CCR4 domain-containing protein 1, putative (PF3D7_0519500), Plasmodium falciparum

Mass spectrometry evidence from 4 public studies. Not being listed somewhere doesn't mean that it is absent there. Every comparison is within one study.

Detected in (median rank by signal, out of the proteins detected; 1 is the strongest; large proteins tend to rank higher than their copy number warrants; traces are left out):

- gametocytes; no. 2000 of 4300 (1 study)
- asexual blood stage (Plasmodium falciparum with Homo sapiens); no. 3000 of 5900 (1 study)
- cultured cells; no. 2500 of 3900 (2 studies, 2400 to 2500)

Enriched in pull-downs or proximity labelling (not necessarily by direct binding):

- streptavidin pull-downs from Plasmodium falciparum 3D7-iGP stage III gametocytes grown in human erythrocytes; SPM3-BirA*-GFP pull-down vs parental control pull-down: 2-fold (n=3)